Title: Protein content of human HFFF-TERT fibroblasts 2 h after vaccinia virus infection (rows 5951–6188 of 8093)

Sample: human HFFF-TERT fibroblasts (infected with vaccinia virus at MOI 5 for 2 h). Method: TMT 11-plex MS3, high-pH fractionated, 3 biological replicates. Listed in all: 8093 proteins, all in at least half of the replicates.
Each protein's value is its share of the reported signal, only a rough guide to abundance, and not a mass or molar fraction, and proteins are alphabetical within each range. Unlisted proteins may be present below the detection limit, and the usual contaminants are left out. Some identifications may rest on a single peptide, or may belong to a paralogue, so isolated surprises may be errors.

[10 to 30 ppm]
ABCB6 (ATP-binding cassette sub-family B member 6); ABCB8 (Mitochondrial potassium channel ATP-binding subunit); ABT1 (Activator of basal transcription 1); ACBD6 (Acyl-CoA-binding domain-containing protein 6); ACD (Adrenocortical dysplasia protein homolog); ACTR5 (Actin-related protein 5); ADAT1 (tRNA-specific adenosine deaminase 1); ADNP2 (Activity-dependent neuroprotector homeobox protein 2); AFF3 (AF4/FMR2 family member 3); AGTRAP (Type-1 angiotensin II receptor-associated protein); AKTIP (AKT-interacting protein); ALDH3B1 (Aldehyde dehydrogenase family 3 member B1); ANGPTL2 (Angiopoietin-related protein 2); AP3M2 (AP-3 complex subunit mu-2); AP4M1 (AP-4 complex subunit mu-1); AP5Z1 (AP-5 complex subunit zeta-1); ARSK (Arylsulfatase K); ASB8 (Ankyrin repeat and SOCS box protein 8); ASF1A (Histone chaperone ASF1A); ATAT1 (Alpha-tubulin N-acetyltransferase 1); ATF6 (Cyclic AMP-dependent transcription factor ATF-6 alpha); ATG101 (Autophagy-related protein 101); ATG9A (Autophagy-related protein 9A); ATP5MF (ATP synthase F(0) complex subunit f, mitochondrial).
ATXN7L3B (Ataxin-7-like protein 3B); BAG1 (BAG family molecular chaperone regulator 1); BARD1 (BRCA1-associated RING domain protein 1); BCL2L12 (Bcl-2-like protein 12); BLM (RecQ-like DNA helicase BLM); BLOC1S2 (Biogenesis of lysosome-related organelles complex 1 subunit 2); BLOC1S5 (Biogenesis of lysosome-related organelles complex 1 subunit 5); BLTP2 (Bridge-like lipid transfer protein family member 2); BRMS1L (Breast cancer metastasis-suppressor 1-like protein); BTBD2 (BTB/POZ domain-containing protein 2); BTG3 (Protein BTG3); C1D (Nuclear nucleic acid-binding protein C1D); CCDC102A (Coiled-coil domain-containing protein 102A); CCNB2 (G2/mitotic-specific cyclin-B2); CERS2 (Ceramide synthase 2); CFAP36 (Cilia- and flagella-associated protein 36); CHD5 (Chromodomain-helicase-DNA-binding protein 5); CHSY3 (Chondroitin sulfate synthase 3); CIBAR1 (CBY1-interacting BAR domain-containing protein 1); CISD3 (CDGSH iron-sulfur domain-containing protein 3, mitochondrial); CMC4 (Cx9C motif-containing protein 4); COPS7B (COP9 signalosome complex subunit 7b); CSNK1D (Casein kinase I isoform delta); CTNNAL1 (Alpha-catulin).
CWC25 (Pre-mRNA-splicing factor CWC25 homolog); CYBC1 (Cytochrome b-245 chaperone 1); CYLD (Ubiquitin carboxyl-terminal hydrolase CYLD); CYP27A1 (Sterol 26-hydroxylase, mitochondrial); DCAF11 (DDB1- and CUL4-associated factor 11); DDA1 (DET1- and DDB1-associated protein 1); DESI2 (Deubiquitinase DESI2); DHX32 (Putative pre-mRNA-splicing factor ATP-dependent RNA helicase DHX32); DPH1 (2-(3-amino-3-carboxypropyl)histidine synthase subunit 1); DUSP14 (Dual specificity protein phosphatase 14); EPHA4 (Ephrin type-A receptor 4); EYA3 (Protein phosphatase EYA3); FBXO6 (F-box only protein 6); FBXW11 (F-box/WD repeat-containing protein 11); FCF1 (rRNA-processing protein FCF1 homolog); FEM1A (Protein fem-1 homolog A); FERRY3 (Ferry endosomal RAB5 effector complex subunit 3); FHIP2B (FHF complex subunit HOOK-interacting protein 2B); FIG4 (Polyphosphoinositide phosphatase); FKBPL (FK506-binding protein-like); FLAD1 (FAD synthase); FOXP4 (Forkhead box protein P4); GARRE1 (Granule associated Rac and RHOG effector protein 1); GDAP1 (Ganglioside-induced differentiation-associated protein 1).
GNA12 (Guanine nucleotide-binding protein subunit alpha-12); GON4L (GON-4-like protein); GPR108 (Protein GPR108); GRK5 (G protein-coupled receptor kinase 5); GTF2H5 (General transcription factor IIH subunit 5); HAUS8 (HAUS augmin-like complex subunit 8); HAX1 (HCLS1-associated protein X-1); HIVEP2 (Transcription factor HIVEP2); HLA-E (HLA class I histocompatibility antigen, alpha chain E); IBA57 (Iron-sulfur cluster assembly factor IBA57, mitochondrial); ICE1 (Little elongation complex subunit 1); IDUA (Alpha-L-iduronidase); IFT140 (Intraflagellar transport protein 140 homolog); IGF2 (Insulin-like growth factor 2); IL17RA (Interleukin-17 receptor A); ING5 (Inhibitor of growth protein 5); INO80E (INO80 complex subunit E); IRF2 (Interferon regulatory factor 2); ITM2C (Integral membrane protein 2C); JUN (Transcription factor Jun); KBTB1 (Kelch repeat and BTB domain-containing protein A55) from Vaccinia virus; KDM2B (Lysine-specific demethylase 2B); KDM5C (Lysine-specific demethylase 5C); KIF18B (Kinesin-like protein KIF18B).
KLHL11 (Kelch-like protein 11); KLHL29 (Kelch-like protein 29); LIN7A (Protein lin-7 homolog A); LOXL4 (Lysyl oxidase homolog 4); MAN2B2 (Epididymis-specific alpha-mannosidase); MANEA (Glycoprotein endo-alpha-1,2-mannosidase); MAP2K7 (Dual specificity mitogen-activated protein kinase kinase 7); MAP4K2 (Mitogen-activated protein kinase kinase kinase kinase 2); MAP6 (Microtubule-associated protein 6); MARCHF5 (E3 ubiquitin-protein ligase MARCHF5); MCEE (Methylmalonyl-CoA epimerase, mitochondrial); MCL1 (Induced myeloid leukemia cell differentiation protein Mcl-1); MCUB (Calcium uniporter regulatory subunit MCUb, mitochondrial); ME3 (NADP-dependent malic enzyme, mitochondrial); MED18 (Mediator of RNA polymerase II transcription subunit 18); METTL2B (tRNA N(3)-cytidine methyltransferase METTL2B); MGST3 (Glutathione S-transferase 3, mitochondrial); MIB2 (E3 ubiquitin-protein ligase MIB2); MRGBP (MRG/MORF4L-binding protein); MRM1 (rRNA methyltransferase 1, mitochondrial); MRPL33 (Large ribosomal subunit protein bL33m); MRPL55 (Large ribosomal subunit protein mL55); MSL1 (Male-specific lethal 1 homolog); MTMR14 (Phosphatidylinositol-3,5-bisphosphate 3-phosphatase MTMR14).
NAA20 (N-alpha-acetyltransferase 20); NAGLU (Alpha-N-acetylglucosaminidase); NAT14 (Probable N-acetyltransferase 14); NDUFB7 (NADH dehydrogenase [ubiquinone] 1 beta subcomplex subunit 7); NEB (Nebulin); NEURL4 (Neuralized-like protein 4); NFU1 (NFU1 iron-sulfur cluster scaffold homolog, mitochondrial); NFYB (Nuclear transcription factor Y subunit beta); NKAP (NF-kappa-B-activating protein); NKAPD1 (Uncharacterized protein NKAPD1); NR2F1 (COUP transcription factor 1); NSUN6 (tRNA (cytosine(72)-C(5))-methyltransferase NSUN6); NYNRIN (Protein NYNRIN); OPG029 (IFN signaling evasion protein OPG029) from Vaccinia virus; OPG031 (Protein C4) from Vaccinia virus; PARP12 (Protein mono-ADP-ribosyltransferase PARP12); PAXIP1 (PAX-interacting protein 1); PBLD (Phenazine biosynthesis-like domain-containing protein); PCBD1 (Pterin-4-alpha-carbinolamine dehydratase); PCBD2 (Pterin-4-alpha-carbinolamine dehydratase 2); PCDHGB4 (Protocadherin gamma-B4); PDSS2 (All trans-polyprenyl-diphosphate synthase PDSS2); PEX1 (Peroxisomal ATPase PEX1); PHKG2 (Phosphorylase b kinase gamma catalytic chain, liver/testis isoform).
PIAS1 (E3 SUMO-protein ligase PIAS1); PIP4K2A (Phosphatidylinositol 5-phosphate 4-kinase type-2 alpha); PLD1 (Phospholipase D1); PLPP3 (Phospholipid phosphatase 3); PNKD (Probable thioesterase PNKD); POLK (DNA polymerase kappa); POLR2H (DNA-directed RNA polymerases I, II, and III subunit RPABC3); POP4 (Ribonuclease P protein subunit p29); PPFIA2 (Liprin-alpha-2); PPOX (Protoporphyrinogen oxidase); PPP2R2D (Serine/threonine-protein phosphatase 2A 55 kDa regulatory subunit B delta isoform); PPP2R5A (Serine/threonine-protein phosphatase 2A 56 kDa regulatory subunit alpha isoform); PRORP (Mitochondrial ribonuclease P catalytic subunit); PRTFDC1 (Phosphoribosyltransferase domain-containing protein 1); PRXL2C (Peroxiredoxin-like 2C); PTCD1 (Pentatricopeptide repeat-containing protein 1, mitochondrial); RAB33B (Ras-related protein Rab-33B); RABL2B (Rab-like protein 2B); RAD17 (Cell cycle checkpoint protein RAD17); RAMAC (RNA guanine-N7 methyltransferase activating subunit); RAPGEF1 (Rap guanine nucleotide exchange factor 1); RCAN1 (Calcipressin-1); RGL2 (Ral guanine nucleotide dissociation stimulator-like 2); RHBDF2 (Inactive rhomboid protein 2).
RIN3 (Ras and Rab interactor 3); RLF (Zinc finger protein Rlf); RRM2B (Ribonucleoside-diphosphate reductase subunit M2 B); RSBN1 (Lysine-specific demethylase 9); RWDD2B (RWD domain-containing protein 2B); SAMD1 (Sterile alpha motif domain-containing protein 1); SARAF (Store-operated calcium entry-associated regulatory factor); SAV1 (Protein salvador homolog 1); SCD5 (Stearoyl-CoA desaturase 5); SCML2 (Sex comb on midleg-like protein 2); SDHAF4 (Succinate dehydrogenase assembly factor 4, mitochondrial); SEMA4C (Semaphorin-4C); SENP8 (Sentrin-specific protease 8); SERINC1 (Serine incorporator 1); SGSH (N-sulphoglucosamine sulphohydrolase); SHROOM1 (Protein Shroom1); SIRT6 (NAD-dependent protein deacylase sirtuin-6); SLC25A32 (Solute carrier family 25 member 32); SLC35E1 (Solute carrier family 35 member E1); SLC39A7 (Zinc transporter SLC39A7); SMG5 (Nonsense-mediated mRNA decay factor SMG5); SMURF1 (E3 ubiquitin-protein ligase SMURF1); SNX24 (Sorting nexin-24); SPG11 (Spatacsin).
SPOP (Speckle-type POZ protein); SPRY4 (Protein sprouty homolog 4); SSR2 (Translocon-associated protein subunit beta); STC2 (Stanniocalcin-2); STX10 (Syntaxin-10); STX16 (Syntaxin-16); TADA2B (Transcriptional adapter 2-beta); TAF5L (TAF5-like RNA polymerase II p300/CBP-associated factor-associated factor 65 kDa subunit 5L); TAF6L (TAF6-like RNA polymerase II p300/CBP-associated factor-associated factor 65 kDa subunit 6L); TAF9 (Transcription initiation factor TFIID subunit 9); TCF3 (Transcription factor E2-alpha); TCHP (Trichoplein keratin filament-binding protein); TEPSIN (AP-4 complex accessory subunit Tepsin); TFB2M (Dimethyladenosine transferase 2, mitochondrial); TGFBR1 (TGF-beta receptor type-1); TLL2 (Tolloid-like protein 2); TMEM106B (Transmembrane protein 106B); TMEM87B (Transmembrane protein 87B); TMX4 (Thioredoxin-related transmembrane protein 4); TOMM7 (Mitochondrial import receptor subunit TOM7 homolog); TRAF3IP1 (TRAF3-interacting protein 1); TRAPPC4 (Trafficking protein particle complex subunit 4); TRIT1 (tRNA dimethylallyltransferase); TTL (Tubulin--tyrosine ligase).
TTN (Titin); TUBA4A (Tubulin alpha-4A chain); TWIST2 (Twist-related protein 2); UBE2E3 (Ubiquitin-conjugating enzyme E2 E3); UBN1 (Ubinuclein-1); UGCG (Ceramide glucosyltransferase); USP40 (Ubiquitin carboxyl-terminal hydrolase 40); VARS2 (Valine--tRNA ligase, mitochondrial); VEZT (Vezatin); VPS13B (Intermembrane lipid transfer protein VPS13B); WASF3 (Actin-binding protein WASF3); WRAP53 (Telomerase Cajal body protein 1); YIPF4 (Protein YIPF4); YPEL5 (Protein yippee-like 5); YRDC (Threonylcarbamoyl-AMP synthase); YTHDF1 (YTH domain-containing family protein 1); ZBTB14 (Zinc finger and BTB domain-containing protein 14); ZCCHC17 (Zinc finger CCHC domain-containing protein 17); ZDHHC6 (Palmitoyltransferase ZDHHC6); ZHX1 (Zinc fingers and homeoboxes protein 1); ZNF827 (Zinc finger protein 827); ZNHIT1 (Zinc finger HIT domain-containing protein 1).